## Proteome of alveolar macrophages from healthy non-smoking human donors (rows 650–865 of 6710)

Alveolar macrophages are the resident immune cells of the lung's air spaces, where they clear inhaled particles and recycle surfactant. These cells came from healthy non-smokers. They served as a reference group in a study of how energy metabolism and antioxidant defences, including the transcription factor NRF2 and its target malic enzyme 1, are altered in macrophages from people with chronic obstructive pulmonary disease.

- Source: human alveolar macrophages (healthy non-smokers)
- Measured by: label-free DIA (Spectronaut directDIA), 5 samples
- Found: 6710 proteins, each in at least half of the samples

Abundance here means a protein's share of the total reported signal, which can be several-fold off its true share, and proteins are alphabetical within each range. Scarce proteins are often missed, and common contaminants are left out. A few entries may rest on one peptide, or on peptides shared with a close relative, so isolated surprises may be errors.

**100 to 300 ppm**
- Palmitoyl-protein thioesterase ABHD10, mitochondrial (ABHD10)
- Short-chain specific acyl-CoA dehydrogenase, mitochondrial (ACADS)
- Peroxisomal acyl-coenzyme A oxidase 1 (ACOX1)
- Medium-chain acyl-CoA ligase ACSF2, mitochondrial (ACSF2)
- Fatty acid CoA ligase Acsl3 (ACSL3)
- Alpha-centractin (ACTR1A)
- Actin-related protein 8 (ACTR8)
- Mitochondrial inner membrane m-AAA protease component AFG3L2 (AFG3L2)
- Allograft inflammatory factor 1 (AIF1)
- GTP:AMP phosphotransferase AK3, mitochondrial (AK3)
- Aminopeptidase N (ANPEP)
- AP-3 complex subunit beta-1 (AP3B1)
- AP-3 complex subunit delta-1 (AP3D1)
- Apolipoprotein B-100 (APOB)
- Coatomer subunit delta (ARCN1)
- Bridge-like lipid transfer protein family member 3A (BLTP3A)
- Biliverdin reductase A (BLVRA)
- BPI fold-containing family B member 1 (BPIFB1)
- Calumenin (CALU)
- Cullin-associated NEDD8-dissociated protein 1 (CAND1)
- Calpain-2 catalytic subunit (CAPN2)
- Calpastatin (CAST)
- Carbonyl reductase [NADPH] 1 (CBR1)
- T-complex protein 1 subunit beta (CCT2)
- T-complex protein 1 subunit delta (CCT4)
- T-complex protein 1 subunit epsilon (CCT5)
- T-complex protein 1 subunit zeta (CCT6A)
- T-complex protein 1 subunit eta (CCT7)
- CD63 antigen (CD63)
- Choline/ethanolaminephosphotransferase 1 (CEPT1)
- Choline dehydrogenase, mitochondrial (CHDH)
- Clathrin light chain A (CLTA)
- Coatomer subunit gamma-1 (COPG1)
- Coatomer subunit gamma-2 (COPG2)
- Coronin-7 (CORO7)
- Cytochrome c oxidase subunit 5A, mitochondrial (COX5A)
- Cytochrome c oxidase subunit 5B, mitochondrial (COX5B)
- Cytochrome c oxidase subunit 6C (COX6C)
- Carnitine O-palmitoyltransferase 1, liver isoform (CPT1A)
- Cysteine-rich protein 1 (CRIP1)
- Di-N-acetylchitobiase (CTBS)
- Cytochrome b5 (CYB5A)
- Cytochrome b5 type B (CYB5B)
- Cytochrome b-245 light chain (CYBA)
- CYFIP-related Rac1 interactor B (CYRIB)
- Aspartate--tRNA ligase, mitochondrial (DARS2)
- Drebrin-like protein (DBNL)
- Dynactin subunit 2 (DCTN2)
- ATP-dependent RNA helicase DDX1 (DDX1)
- Probable ATP-dependent RNA helicase DDX17 (DDX17)
- DENN domain-containing protein 4C (DENND4C)
- Dynamin-1-like protein (DNM1L)
- Dedicator of cytokinesis protein 11 (DOCK11)
- Dedicator of cytokinesis protein 8 (DOCK8)
- Dipeptidyl peptidase 3 (DPP3)
- Ethylmalonyl-CoA decarboxylase (ECHDC1)
- EH domain-binding protein 1-like protein 1 (EHBP1L1)
- Eukaryotic translation initiation factor 2 subunit 1 (EIF2S1)
- Eukaryotic translation initiation factor 3 subunit B (EIF3B)
- Eukaryotic initiation factor 4A-III (EIF4A3)
- Eukaryotic translation initiation factor 4 gamma 1 (EIF4G1)
- Bis(5'-adenosyl)-triphosphatase ENPP4 (ENPP4)
- Endoplasmic reticulum-Golgi intermediate compartment protein 1 (ERGIC1)
- Electron transfer flavoprotein-ubiquinone oxidoreductase, mitochondrial (ETFDH)
- Exosome complex component RRP45 (EXOSC9)
- Ezrin (EZR)
- Constitutive coactivator of PPAR-gamma-like protein 1 (FAM120A)
- Adrenodoxin, mitochondrial (FDX1)
- Fibrinogen alpha chain (FGA)
- Fibrinogen gamma chain (FGG)
- Four and a half LIM domains protein 1 (FHL1)
- Formin-like protein 2 (FMNL2)
- Glutamine amidotransferase-like class 1 domain-containing protein 3, mitochondrial (GATD3)
- Grancalcin (GCA)
- GTP cyclohydrolase 1 feedback regulatory protein (GCHFR)
- Golgi apparatus protein 1 (GLG1)
- Glutaminase kidney isoform, mitochondrial (GLS)
- Ganglioside GM2 activator (GM2A)
- Dihydroxyacetone phosphate acyltransferase (GNPAT)
- N-acetylglucosamine-6-sulfatase (GNS)
- Golgin subfamily B member 1 (GOLGB1)
- Growth factor receptor-bound protein 2 (GRB2)
- Histone H1.0 (H1-0)
- Vigilin (HDLBP)
- Hexokinase-2 (HK2)
- High mobility group protein B1 (HMGB1)
- Hydroxymethylglutaryl-CoA lyase, mitochondrial (HMGCL)
- Non-histone chromosomal protein HMG-17 (HMGN2)
- Heterogeneous nuclear ribonucleoprotein R (HNRNPR)
- 3-keto-steroid reductase/17-beta-hydroxysteroid dehydrogenase 7 (HSD17B7)
- Heat shock 70 kDa protein 4 (HSPA4)
- Isocitrate dehydrogenase [NAD] subunit beta, mitochondrial (IDH3B)
- Gamma-interferon-inducible protein 16 (IFI16)
- 2-hydroxyacyl-CoA lyase 2 (ILVBL)
- Inverted formin-2 (INF2)
- Isovaleryl-CoA dehydrogenase, mitochondrial (IVD)
- Lysine--tRNA ligase (KARS1)
- Far upstream element-binding protein 2 (KHSRP)
- Ragulator complex protein LAMTOR4 (LAMTOR4)
- Lysosomal alpha-mannosidase (MAN2B1)
- Microtubule-associated protein RP/EB family member 1 (MAPRE1)
- Malectin (MLEC)
- Protein LYRIC (MTDH)
- Mucin-5AC (MUC5AC)
- Interferon-induced GTP-binding protein Mx1 (MX1)
- Myeloid-derived growth factor (MYDGF)
- Unconventional myosin-Ic (MYO1C)
- Unconventional myosin-Va (MYO5A)
- N-acylethanolamine-hydrolyzing acid amidase (NAAA)
- N-acetylneuraminate-9-phosphate synthase (NANS)
- Asparagine--tRNA ligase, cytoplasmic (NARS1)
- Neutrophil cytosol factor 4 (NCF4)
- BOS complex subunit NCLN (NCLN)
- NADH dehydrogenase [ubiquinone] iron-sulfur protein 2, mitochondrial (NDUFS2)
- Protein Niban 1 (NIBAN1)
- Nuclear pore membrane glycoprotein 210 (NUP210)
- P2X purinoceptor 4 (P2RX4)
- Pyruvate carboxylase, mitochondrial (PC)
- Propionyl-CoA carboxylase alpha chain, mitochondrial (PCCA)
- Propionyl-CoA carboxylase beta chain, mitochondrial (PCCB)
- Protein-L-isoaspartate(D-aspartate) O-methyltransferase (PCMT1)
- Phosphopentomutase (PGM2)
- Phosphatidylinositol-binding clathrin assembly protein (PICALM)
- Perilipin-3 (PLIN3)
- Protein PML (PML)
- Purine nucleoside phosphorylase (PNP)
- Serine/threonine-protein phosphatase 2A 65 kDa regulatory subunit A alpha isoform (PPP2R1A)
- Proteasome subunit alpha type-6 (PSMA6)
- Proteasome subunit alpha type-7 (PSMA7)
- 26S proteasome regulatory subunit 7 (PSMC2)
- 26S proteasome regulatory subunit 6B (PSMC4)
- Tyrosine-protein phosphatase non-receptor type 1 (PTPN1)
- Glycogen phosphorylase, brain form (PYGB)
- Rab11 family-interacting protein 1 (RAB11FIP1)
- Ras-related protein Rab-18 (RAB18)
- Ras-related protein Rab-1B (RAB1B)
- Ras-related protein Rab-21 (RAB21)
- Ras-related protein Rab-43 (RAB43)
- Ras-related C3 botulinum toxin substrate 2 (RAC2)
- E3 SUMO-protein ligase RanBP2 (RANBP2)
- Arginine--tRNA ligase, cytoplasmic (RARS1)
- ATP-dependent DNA helicase Q1 (RECQL)
- Rho-related GTP-binding protein RhoG (RHOG)
- Large ribosomal subunit protein uL16 (RPL10)
- Large ribosomal subunit protein uL5 (RPL11)
- Large ribosomal subunit protein uL11 (RPL12)
- Large ribosomal subunit protein eL15 (RPL15)
- Large ribosomal subunit protein eL20 (RPL18A)
- Large ribosomal subunit protein eL22 (RPL22)
- Large ribosomal subunit protein uL14 (RPL23)
- Large ribosomal subunit protein uL23 (RPL23A)
- Large ribosomal subunit protein uL24 (RPL26)
- Large ribosomal subunit protein eL30 (RPL30)
- Large ribosomal subunit protein eL31 (RPL31)
- Large ribosomal subunit protein eL33 (RPL35A)
- Large ribosomal subunit protein uL18 (RPL5)
- Small ribosomal subunit protein eS10 (RPS10)
- Small ribosomal subunit protein eS12 (RPS12)
- Small ribosomal subunit protein uS11 (RPS14)
- Small ribosomal subunit protein uS10 (RPS20)
- Small ribosomal subunit protein uS12 (RPS23)
- Small ribosomal subunit protein eS25 (RPS25)
- Small ribosomal subunit protein eS4, Y isoform 1 (RPS4Y1)
- Small ribosomal subunit protein uS7 (RPS5)
- Small ribosomal subunit protein eS6 (RPS6)
- RNA-splicing ligase RtcB homolog (RTCB)
- Reticulon-1 (RTN1)
- Reticulon-3 (RTN3)
- Signal peptidase complex catalytic subunit SEC11A (SEC11A)
- Protein transport protein Sec23A (SEC23A)
- Protein transport protein Sec31A (SEC31A)
- Protein transport protein Sec61 subunit alpha isoform 1 (SEC61A1)
- Splicing factor 3B subunit 2 (SF3B2)
- N-sulphoglucosamine sulphohydrolase (SGSH)
- Tricarboxylate transport protein, mitochondrial (SLC25A1)
- Electrogenic aspartate/glutamate antiporter SLC25A12, mitochondrial (SLC25A12)
- Electrogenic aspartate/glutamate antiporter SLC25A13, mitochondrial (SLC25A13)
- High affinity copper uptake protein 1 (SLC31A1)
- Amino acid transporter heavy chain SLC3A2 (SLC3A2)
- Small nuclear ribonucleoprotein Sm D3 (SNRPD3)
- Sorting nexin-2 (SNX2)
- Sorting nexin-3 (SNX3)
- Sorting nexin-5 (SNX5)
- Sorting nexin-6 (SNX6)
- Lupus La protein (SSB)
- Translocon-associated protein subunit alpha (SSR1)
- Translocon-associated protein subunit delta (SSR4)
- Dolichyl-diphosphooligosaccharide--protein glycosyltransferase subunit STT3B (STT3B)
- Succinate--CoA ligase [ADP-forming] subunit beta, mitochondrial (SUCLA2)
- FACT complex subunit SPT16 (SUPT16H)
- Antigen peptide transporter 1 (TAP1)
- Antigen peptide transporter 2 (TAP2)
- T-complex protein 1 subunit alpha (TCP1)
- Very-long-chain enoyl-CoA reductase (TECR)
- Transmembrane protein 33 (TMEM33)
- Transmembrane protein 43 (TMEM43)
- Tropomodulin-3 (TMOD3)
- Thymosin beta-4 (TMSB4X)
- Thioredoxin-related transmembrane protein 1 (TMX1)
- Mitochondrial import receptor subunit TOM40 homolog (TOMM40)
- Mitochondrial import receptor subunit TOM70 (TOMM70)
- DNA topoisomerase 2-beta (TOP2B)
- Nucleoprotein TPR (TPR)
- Transient receptor potential cation channel subfamily V member 2 (TRPV2)
- Twinfilin-2 (TWF2)
- Splicing factor U2AF 65 kDa subunit (U2AF2)
- E3 ubiquitin-protein ligase UBR4 (UBR4)
- E3 UFM1-protein ligase 1 (UFL1)
- Regulator of nonsense transcripts 1 (UPF1)
- Cytochrome b-c1 complex subunit 7 (UQCRB)
- Vesicle-associated membrane protein 8 (VAMP8)
- Vacuolar protein sorting-associated protein 41 homolog (VPS41)
- von Willebrand factor A domain-containing protein 8 (VWA8)
- WASH complex subunit 5 (WASHC5)
- 14-3-3 protein gamma (YWHAG)
- CAAX prenyl protease 1 homolog (ZMPSTE24)